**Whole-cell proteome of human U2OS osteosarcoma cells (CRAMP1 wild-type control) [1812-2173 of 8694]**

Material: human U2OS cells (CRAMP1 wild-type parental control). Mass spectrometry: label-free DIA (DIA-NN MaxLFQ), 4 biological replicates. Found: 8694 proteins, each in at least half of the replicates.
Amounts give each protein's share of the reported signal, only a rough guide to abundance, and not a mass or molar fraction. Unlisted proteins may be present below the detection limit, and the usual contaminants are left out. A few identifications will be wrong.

rank	gene	description	abundance (ppm)
1812	ENO3	Beta-enolase	81
1813	PAK1	Serine/threonine-protein kinase PAK 1	81
1814	SRSF10	Serine/arginine-rich splicing factor 10	81
1815	GTF3C4	General transcription factor 3C polypeptide 4	81
1816	SAMHD1	Deoxynucleoside triphosphate triphosphohydrolase SAMHD1	81
1817	PRKRIP1	PRKR-interacting protein 1	81
1818	C11orf54	Ester hydrolase C11orf54	81
1819	TRAPPC11	Trafficking protein particle complex subunit 11	81
1820	GPC1	Glypican-1	81
1821	MIX23	Protein MIX23	81
1822	MRPS22	Small ribosomal subunit protein mS22	81
1823	STT3A	Dolichyl-diphosphooligosaccharide--protein glycosyltransferase subunit STT3A	81
1824	AP3M1	AP-3 complex subunit mu-1	80
1825	VAT1L	Synaptic vesicle membrane protein VAT-1 homolog-like	80
1826	HACD3	Very-long-chain (3R)-3-hydroxyacyl-CoA dehydratase 3	80
1827	AMPH	Amphiphysin	80
1828	ATXN2L	Ataxin-2-like protein	80
1829	CT45A10/CT45A8/CT45A9/…	Cancer/testis antigen family 45 member A10	80
1830	NUP88	Nuclear pore complex protein Nup88	80
1831	UBAP2	Ubiquitin-associated protein 2	80
1832	ATP6AP1	V-type proton ATPase subunit S1	80
1833	TNS3	Tensin-3	80
1834	MRPL17	Large ribosomal subunit protein bL17m	80
1835	VTA1	Vacuolar protein sorting-associated protein VTA1 homolog	80
1836	NCSTN	Nicastrin	80
1837	GINS3	DNA replication complex GINS protein PSF3	80
1838	KDM1A	Lysine-specific histone demethylase 1A	80
1839	DDAH2	Putative hydrolase DDAH2	80
1840	AP3B1	AP-3 complex subunit beta-1	80
1841	MMUT	Methylmalonyl-CoA mutase, mitochondrial	80
1842	LANCL2	LanC-like protein 2	80
1843	FAHD2A	Oxaloacetate tautomerase FAHD2A, mitochondrial	80
1844	CIP2A	Protein CIP2A	80
1845	IPO4	Importin-4	79
1846	RAP1GDS1	Rap1 GTPase-GDP dissociation stimulator 1	79
1847	ITGAV	Integrin alpha-V	79
1848	PTRH2	Peptidyl-tRNA hydrolase 2, mitochondrial	79
1849	TSFM	Elongation factor Ts, mitochondrial	79
1850	DDX20	Probable ATP-dependent RNA helicase DDX20	79
1851	GUK1	Guanylate kinase	79
1852	PAPSS2	Bifunctional 3'-phosphoadenosine 5'-phosphosulfate synthase 2	79
1853	DYNLL2	Dynein light chain 2, cytoplasmic	79
1854	CTBP2	C-terminal-binding protein 2	79
1855	SMG9	Nonsense-mediated mRNA decay factor SMG9	79
1856	RFC1	Replication factor C subunit 1	79
1857	TMEM205	Transmembrane protein 205	79
1858	PPCS	Phosphopantothenate--cysteine ligase	79
1859	WDR5	WD repeat-containing protein 5	78
1860	PICALM	Phosphatidylinositol-binding clathrin assembly protein	78
1861	PIR	Pirin	78
1862	RIOX2	Ribosomal oxygenase 2	78
1863	CARM1	Histone-arginine methyltransferase CARM1	78
1864	UBL4A	Ubiquitin-like protein 4A	78
1865	DNPH1	5-hydroxymethyl-dUMP N-hydrolase	78
1866	FTSJ3	pre-rRNA 2'-O-ribose RNA methyltransferase FTSJ3	78
1867	GPX4	Phospholipid hydroperoxide glutathione peroxidase GPX4	78
1868	NDUFA11	NADH dehydrogenase [ubiquinone] 1 alpha subcomplex subunit 11	78
1869	CASP8	Caspase-8	78
1870	COTL1	Coactosin-like protein	78
1871	NECAP1	Adaptin ear-binding coat-associated protein 1	78
1872	MED1	Mediator of RNA polymerase II transcription subunit 1	78
1873	ALDOC	Fructose-bisphosphate aldolase C	78
1874	MAP1A	Microtubule-associated protein 1A	78
1875	SLC39A14	Metal cation symporter ZIP14	78
1876	PPP4R2	Serine/threonine-protein phosphatase 4 regulatory subunit 2	78
1877	MARCKSL1	MARCKS-related protein	78
1878	HIKESHI	Protein Hikeshi	78
1879	MT-ND1	NADH-ubiquinone oxidoreductase chain 1	78
1880	MRE11	Double-strand break repair protein MRE11	77
1881	KPNA6	Importin subunit alpha-7	77
1882	QNG1	Queuosine 5'-phosphate N-glycosylase/hydrolase	77
1883	ARF6	ADP-ribosylation factor 6	77
1884	UBE2M	NEDD8-conjugating enzyme Ubc12	77
1885	NFKB2	Nuclear factor NF-kappa-B p100 subunit	77
1886	MRPL39	Large ribosomal subunit protein mL39	77
1887	SCAMP2	Secretory carrier-associated membrane protein 2	77
1888	BCL2L2	Bcl-2-like protein 2	77
1889	PAFAH1B1	Platelet-activating factor acetylhydrolase IB subunit beta	77
1890	OPA1	Dynamin-like GTPase OPA1, mitochondrial	77
1891	RANBP2	E3 SUMO-protein ligase RanBP2	77
1892	CDK4	Cyclin-dependent kinase 4	77
1893	ZC3HAV1	Zinc finger CCCH-type antiviral protein 1	76
1894	ATG7	Ubiquitin-like modifier-activating enzyme ATG7	76
1895	CALU	Calumenin	76
1896	CXADR	Coxsackievirus and adenovirus receptor	76
1897	WAPL	Wings apart-like protein homolog	76
1898	U2AF1	Splicing factor U2AF 35 kDa subunit	76
1899	ETHE1	Persulfide dioxygenase ETHE1, mitochondrial	76
1900	TRA2B	Transformer-2 protein homolog beta	76
1901	TTC1	Tetratricopeptide repeat protein 1	76
1902	BDH1	D-beta-hydroxybutyrate dehydrogenase, mitochondrial	76
1903	CHD1L	Chromodomain-helicase-DNA-binding protein 1-like	76
1904	MMGT1	ER membrane protein complex subunit 5	76
1905	CFDP1	Craniofacial development protein 1	76
1906	BAG3	BAG family molecular chaperone regulator 3	76
1907	NOTCH2	Neurogenic locus notch homolog protein 2	76
1908	TRADD	Tumor necrosis factor receptor type 1-associated DEATH domain protein	76
1909	C11orf68	UPF0696 protein C11orf68	76
1910	MEA1	Male-enhanced antigen 1	76
1911	PTGES2	Prostaglandin E synthase 2	76
1912	GTF3C5	General transcription factor 3C polypeptide 5	76
1913	ABRAXAS2	BRISC complex subunit Abraxas 2	76
1914	PMM2	Phosphomannomutase 2	75
1915	PHAX	Phosphorylated adapter RNA export protein	75
1916	PTPN23	Tyrosine-protein phosphatase non-receptor type 23	75
1917	CSDC2	Cold shock domain-containing protein C2	75
1918	NEK7	Serine/threonine-protein kinase Nek7	75
1919	ACBD3	Golgi resident protein GCP60	75
1920	GPX8	Probable glutathione peroxidase 8	75
1921	NIBAN2	Protein Niban 2	75
1922	POLR1C	DNA-directed RNA polymerases I and III subunit RPAC1	75
1923	MRPL34	Large ribosomal subunit protein bL34m	75
1924	NUP188	Nucleoporin NUP188	75
1925	DDX27	Probable ATP-dependent RNA helicase DDX27	75
1926	AAK1	AP2-associated protein kinase 1	75
1927	ISG15	Ubiquitin-like protein ISG15	75
1928	TBCK	TBC domain-containing protein kinase-like protein	75
1929	CBS	Cystathionine beta-synthase	75
1930	RELA	Transcription factor p65	74
1931	ARFGAP2	ADP-ribosylation factor GTPase-activating protein 2	74
1932	SCRN2	Secernin-2	74
1933	TP53RK	EKC/KEOPS complex subunit TP53RK	74
1934	SEPTIN8	Septin-8	74
1935	CUL3	Cullin-3	74
1936	FIP1L1	Pre-mRNA 3'-end-processing factor FIP1	74
1937	DNAJC13	DnaJ homolog subfamily C member 13	74
1938	NUP155	Nuclear pore complex protein Nup155	74
1939	PLCG1	1-phosphatidylinositol 4,5-bisphosphate phosphodiesterase gamma-1	74
1940	MRPL13	Large ribosomal subunit protein uL13m	74
1941	RAB13	Ras-related protein Rab-13	74
1942	GAPVD1	GTPase-activating protein and VPS9 domain-containing protein 1	74
1943	IRGQ	Immunity-related GTPase family Q protein	74
1944	TIMM44	Mitochondrial import inner membrane translocase subunit TIM44	73
1945	GNL3	Guanine nucleotide-binding protein-like 3	73
1946	NUBP2	Cytosolic Fe-S cluster assembly factor NUBP2	73
1947	USP19	Ubiquitin carboxyl-terminal hydrolase 19	73
1948	CNOT11	CCR4-NOT transcription complex subunit 11	73
1949	SQLE	Squalene monooxygenase	73
1950	ELP4	Elongator complex protein 4	73
1951	SPAG9	C-Jun-amino-terminal kinase-interacting protein 4	73
1952	NT5C2	Cytosolic purine 5'-nucleotidase	73
1953	COG1	Conserved oligomeric Golgi complex subunit 1	73
1954	BROX	BRO1 domain-containing protein BROX	73
1955	P3H1	Prolyl 3-hydroxylase 1	73
1956	THUMPD3	tRNA (guanine(6)-N(2))-methyltransferase THUMP3	73
1957	SF3A1	Splicing factor 3A subunit 1	73
1958	NDUFA8	NADH dehydrogenase [ubiquinone] 1 alpha subcomplex subunit 8	73
1959	FTO	Alpha-ketoglutarate-dependent dioxygenase FTO	73
1960	POLR2F	DNA-directed RNA polymerases I, II, and III subunit RPABC2	73
1961	CLTA	Clathrin light chain A	72
1962	PUM2	Pumilio homolog 2	72
1963	PI4K2A	Phosphatidylinositol 4-kinase type 2-alpha	72
1964	PYCR2	Pyrroline-5-carboxylate reductase 2	72
1965	SDSL	Serine dehydratase-like	72
1966	SEC23IP	SEC23-interacting protein	72
1967	PARD3	Partitioning defective 3 homolog	72
1968	TMEM14C	Transmembrane protein 14C	72
1969	HSPA2	Heat shock-related 70 kDa protein 2	72
1970	LRP1	Prolow-density lipoprotein receptor-related protein 1	72
1971	APIP	Methylthioribulose-1-phosphate dehydratase	72
1972	CNP	2',3'-cyclic-nucleotide 3'-phosphodiesterase	72
1973	ABLIM1	Actin-binding LIM protein 1	72
1974	HIBCH	3-hydroxyisobutyryl-CoA hydrolase, mitochondrial	72
1975	PUS7	Pseudouridylate synthase 7 homolog	72
1976	PTCD3	Small ribosomal subunit protein mS39	72
1977	EIF2B2	Translation initiation factor eIF2B subunit beta	72
1978	PPP1R12A	Protein phosphatase 1 regulatory subunit 12A	72
1979	LZIC	Protein LZIC	71
1980	PTPN11	Tyrosine-protein phosphatase non-receptor type 11	71
1981	EXOSC9	Exosome complex component RRP45	71
1982	ATP5F1D	ATP synthase F(1) complex subunit delta, mitochondrial	71
1983	MRPS11	Small ribosomal subunit protein uS11m	71
1984	FAF1	FAS-associated factor 1	71
1985	SNX9	Sorting nexin-9	71
1986	ARHGEF7	Rho guanine nucleotide exchange factor 7	71
1987	MRPS33	Small ribosomal subunit protein mS33	71
1988	KNTC1	Kinetochore-associated protein 1	71
1989	BMS1	Ribosome biogenesis protein BMS1 homolog	71
1990	SPG11	Spatacsin	71
1991	MYH10	Myosin-10	71
1992	PMPCB	Mitochondrial-processing peptidase subunit beta	71
1993	STT3B	Dolichyl-diphosphooligosaccharide--protein glycosyltransferase subunit STT3B	71
1994	CA2	Carbonic anhydrase 2	71
1995	IDH2	Isocitrate dehydrogenase [NADP], mitochondrial	71
1996	MYADM	Myeloid-associated differentiation marker	71
1997	STX12	Syntaxin-12	71
1998	ELP1	Elongator complex protein 1	71
1999	DNAJA3	DnaJ homolog subfamily A member 3, mitochondrial	71
2000	LACTB	Serine beta-lactamase-like protein LACTB, mitochondrial	71
2001	TEP1	Telomerase protein component 1	71
2002	CHP1	Calcineurin B homologous protein 1	71
2003	CMAS	N-acylneuraminate cytidylyltransferase	71
2004	COX7A2L	Cytochrome c oxidase subunit 7A2-like, mitochondrial	71
2005	MCL1	Induced myeloid leukemia cell differentiation protein Mcl-1	71
2006	FAHD1	Oxaloacetate tautomerase FAHD1, mitochondrial	71
2007	NAT10	RNA cytidine acetyltransferase	70
2008	AAAS	Aladin	70
2009	POLA1	DNA polymerase alpha catalytic subunit	70
2010	HDAC1	Histone deacetylase 1	70
2011	NUP153	Nuclear pore complex protein Nup153	70
2012	ILVBL	2-hydroxyacyl-CoA lyase 2	70
2013	EML4	Echinoderm microtubule-associated protein-like 4	70
2014	BCL2L13	Bcl-2-like protein 13	70
2015	CYBC1	Cytochrome b-245 chaperone 1	70
2016	EXOSC3	Exosome complex component RRP40	70
2017	SUFU	Suppressor of fused homolog	70
2018	DHODH	Dihydroorotate dehydrogenase (quinone), mitochondrial	70
2019	NDUFS7	NADH dehydrogenase [ubiquinone] iron-sulfur protein 7, mitochondrial	70
2020	LYPLA2	Acyl-protein thioesterase 2	70
2021	DCTN6	Dynactin subunit 6	70
2022	RAB21	Ras-related protein Rab-21	70
2023	ZC3H11A	Zinc finger CCCH domain-containing protein 11A	70
2024	UBXN4	UBX domain-containing protein 4	70
2025	PGM2	Phosphopentomutase	70
2026	SF3A3	Splicing factor 3A subunit 3	70
2027	SAFB	Scaffold attachment factor B1	69
2028	SLC25A12	Electrogenic aspartate/glutamate antiporter SLC25A12, mitochondrial	69
2029	PHF23	PHD finger protein 23	69
2030	MEPCE	7SK snRNA methylphosphate capping enzyme	69
2031	PCGF2	Polycomb group RING finger protein 2	69
2032	MRPL51	Large ribosomal subunit protein mL51	69
2033	DNMT1	DNA (cytosine-5)-methyltransferase 1	69
2034	NAA25	N-alpha-acetyltransferase 25, NatB auxiliary subunit	69
2035	TRMT5	tRNA (guanine(37)-N(1))-methyltransferase	69
2036	METTL13	eEF1A lysine and N-terminal methyltransferase	69
2037	SEC16A	Protein transport protein Sec16A	69
2038	UNC13D	Protein unc-13 homolog D	69
2039	LIMS1	LIM and senescent cell antigen-like-containing domain protein 1	69
2040	RRP12	RRP12-like protein	69
2041	MAP4K4	Mitogen-activated protein kinase kinase kinase kinase 4	68
2042	TBC1D5	TBC1 domain family member 5	68
2043	NDUFAB1	Acyl carrier protein, mitochondrial	68
2044	SEC61G	Protein transport protein Sec61 subunit gamma	68
2045	ACOX1	Peroxisomal acyl-coenzyme A oxidase 1	68
2046	SUGT1	Protein SGT1 homolog	68
2047	DAG1	Dystroglycan 1	68
2048	EXOC7	Exocyst complex component 7	68
2049	ETV6	Transcription factor ETV6	68
2050	ABHD11	sn-1-specific diacylglycerol lipase ABHD11	68
2051	C4orf33	UPF0462 protein C4orf33	68
2052	FBXO22	F-box only protein 22	68
2053	RBM27	RNA-binding protein 27	68
2054	GGCX	Vitamin K-dependent gamma-carboxylase	68
2055	PPIF	Peptidyl-prolyl cis-trans isomerase F, mitochondrial	68
2056	TERF2	Telomeric repeat-binding factor 2	68
2057	CDK6	Cyclin-dependent kinase 6	68
2058	TACC3	Transforming acidic coiled-coil-containing protein 3	68
2059	UBAP1	Ubiquitin-associated protein 1	68
2060	SNRNP40	U5 small nuclear ribonucleoprotein 40 kDa protein	68
2061	HNRNPH3	Heterogeneous nuclear ribonucleoprotein H3	68
2062	SKIC3	Superkiller complex protein 3	68
2063	CUL5	Cullin-5	68
2064	YIPF4	Protein YIPF4	68
2065	PSMG2	Proteasome assembly chaperone 2	67
2066	DDB2	DNA damage-binding protein 2	67
2067	PRKACA	cAMP-dependent protein kinase catalytic subunit alpha	67
2068	DTD1	D-aminoacyl-tRNA deacylase 1	67
2069	LTBP4	Latent-transforming growth factor beta-binding protein 4	67
2070	MLEC	Malectin	67
2071	ZNF598	E3 ubiquitin-protein ligase ZNF598	67
2072	TUBA3E	Tubulin alpha-3E chain	67
2073	PARP14	Protein mono-ADP-ribosyltransferase PARP14	67
2074	NUDT9	ADP-ribose pyrophosphatase, mitochondrial	67
2075	SMU1	WD40 repeat-containing protein SMU1	67
2076	LSM14B	Protein LSM14 homolog B	67
2077	ATP6V1C1	V-type proton ATPase subunit C 1	67
2078	POLR2L	DNA-directed RNA polymerases I, II, and III subunit RPABC5	67
2079	ECI2	Enoyl-CoA delta isomerase 2	67
2080	COQ8B	Atypical kinase COQ8B, mitochondrial	67
2081	MRPS27	Small ribosomal subunit protein mS27	67
2082	POTEE	POTE ankyrin domain family member E	67
2083	NUDCD1	NudC domain-containing protein 1	67
2084	PPIL1	Peptidyl-prolyl cis-trans isomerase-like 1	67
2085	MRPS31	Small ribosomal subunit protein mS31	67
2086	BOP1	Ribosome biogenesis protein BOP1	67
2087	SLC35B2	Adenosine 3'-phospho 5'-phosphosulfate transporter 1	67
2088	HDHD5	Haloacid dehalogenase-like hydrolase domain-containing 5	67
2089	GXYLT1	Glucoside xylosyltransferase 1	67
2090	PPM1F	Protein phosphatase 1F	67
2091	KYAT3	Kynurenine--oxoglutarate transaminase 3	66
2092	SLC30A1	Proton-coupled zinc antiporter SLC30A1	66
2093	NUP85	Nuclear pore complex protein Nup85	66
2094	TBRG4	FAST kinase domain-containing protein 4	66
2095	PTER	N-acetyltaurine hydrolase	66
2096	PON2	Serum paraoxonase/arylesterase 2	66
2097	PIGS	GPI-anchor transamidase component PIGS	66
2098	CLN6	Ceroid-lipofuscinosis neuronal protein 6	66
2099	C12orf57	Protein C10	66
2100	PTGR2	Prostaglandin reductase 2	66
2101	HDDC2	5'-deoxynucleotidase HDDC2	66
2102	TTC9C	Tetratricopeptide repeat protein 9C	66
2103	STX5	Syntaxin-5	66
2104	SRXN1	Sulfiredoxin-1	66
2105	ABCB7	Iron-sulfur clusters transporter ABCB7, mitochondrial	66
2106	STIM1	Stromal interaction molecule 1	66
2107	YLPM1	YLP motif-containing protein 1	66
2108	RPS6KA3	Ribosomal protein S6 kinase alpha-3	66
2109	PTPRF	Receptor-type tyrosine-protein phosphatase F	66
2110	AFDN	Afadin	65
2111	ANAPC7	Anaphase-promoting complex subunit 7	65
2112	RFC4	Replication factor C subunit 4	65
2113	UAP1L1	UDP-N-acetylhexosamine pyrophosphorylase-like protein 1	65
2114	UBR5	E3 ubiquitin-protein ligase UBR5	65
2115	NLE1	Notchless protein homolog 1	65
2116	DNMBP	Dynamin-binding protein	65
2117	PNO1	RNA-binding protein PNO1	65
2118	TBC1D10B	TBC1 domain family member 10B	65
2119	PLXNB2	Plexin-B2	65
2120	RABAC1	Prenylated Rab acceptor protein 1	65
2121	NARS2	Asparaginyl-tRNA synthetase	65
2122	EXOSC4	Exosome complex component RRP41	65
2123	DCXR	L-xylulose reductase	65
2124	DBNL	Drebrin-like protein	65
2125	TOR1AIP1	Torsin-1A-interacting protein 1	65
2126	GNL1	Guanine nucleotide-binding protein-like 1	65
2127	PYGO2	Pygopus homolog 2	65
2128	HS1BP3	HCLS1-binding protein 3	65
2129	ITGB5	Integrin beta-5	65
2130	NIT1	Deaminated glutathione amidase	65
2131	YME1L1	ATP-dependent zinc metalloprotease YME1L1	65
2132	MGST1	Microsomal glutathione S-transferase 1	64
2133	ALDH5A1	Succinate-semialdehyde dehydrogenase, mitochondrial	64
2134	GNB1/GNB2	Guanine nucleotide-binding protein G(I)/G(S)/G(T) subunit beta-1	64
2135	NOVA2	RNA-binding protein Nova-2	64
2136	SREK1	Splicing regulatory glutamine/lysine-rich protein 1	64
2137	FAM50A	Protein FAM50A	64
2138	SPARC	SPARC	64
2139	CRYBG3	Very large A-kinase anchor protein	64
2140	WDHD1	WD repeat and HMG-box DNA-binding protein 1	64
2141	LYRM7	Complex III assembly factor LYRM7	64
2142	NIT2	Omega-amidase NIT2	64
2143	ADPRS	ADP-ribosylhydrolase ARH3	64
2144	PPIC	Peptidyl-prolyl cis-trans isomerase C	64
2145	NAGA	Alpha-N-acetylgalactosaminidase	64
2146	DDX50	ATP-dependent RNA helicase DDX50	64
2147	AK3	GTP:AMP phosphotransferase AK3, mitochondrial	64
2148	PCK2	Phosphoenolpyruvate carboxykinase [GTP], mitochondrial	64
2149	PDP1	[Pyruvate dehydrogenase [acetyl-transferring]]-phosphatase 1, mitochondrial	64
2150	DHX16	Pre-mRNA-splicing factor ATP-dependent RNA helicase DHX16	64
2151	TGIF2LX	Homeobox protein TGIF2LX	64
2152	PSME4	Proteasome activator complex subunit 4	64
2153	DIMT1	Dimethyladenosine transferase	64
2154	LIG3	DNA ligase 3	63
2155	SCO1	Protein SCO1 homolog, mitochondrial	63
2156	RAD21	Double-strand-break repair protein rad21 homolog	63
2157	HEBP1	Heme-binding protein 1	63
2158	CCDC134	Coiled-coil domain-containing protein 134	63
2159	DDX28	Probable ATP-dependent RNA helicase DDX28	63
2160	CPT2	Carnitine O-palmitoyltransferase 2, mitochondrial	63
2161	CHML	Rab proteins geranylgeranyltransferase component A 2	63
2162	PPP3CB	Serine/threonine-protein phosphatase 2B catalytic subunit beta isoform	63
2163	CWC27	Spliceosome-associated protein CWC27 homolog	63
2164	CHID1	Chitinase domain-containing protein 1	63
2165	NCLN	BOS complex subunit NCLN	63
2166	ACSL1	Long-chain-fatty-acid--CoA ligase 1	63
2167	NF2	Merlin	63
2168	OAS3	2'-5'-oligoadenylate synthase 3	63
2169	SEPTIN5	Septin-5	63
2170	TEX264	Testis-expressed protein 264	63
2171	TXLNA	Alpha-taxilin	63
2172	MED25	Mediator of RNA polymerase II transcription subunit 25	63
2173	GLB1	Beta-galactosidase	63